== TMEM256 – Transmembrane protein 256 in Bos taurus [Q2KI29] ==

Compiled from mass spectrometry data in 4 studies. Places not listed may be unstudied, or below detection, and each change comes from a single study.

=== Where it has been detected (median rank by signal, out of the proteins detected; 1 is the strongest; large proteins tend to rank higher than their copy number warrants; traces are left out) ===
• sperm  rank 570 of 1700 (1 study)
• kidney  rank 2000 of 5200 (1 study)
• rumen epithelium  rank 2000 of 3000 (1 study)

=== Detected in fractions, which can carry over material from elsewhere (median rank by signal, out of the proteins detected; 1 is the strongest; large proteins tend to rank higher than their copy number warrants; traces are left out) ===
• heart, mitochondria  rank 830 of 3500 (1 study)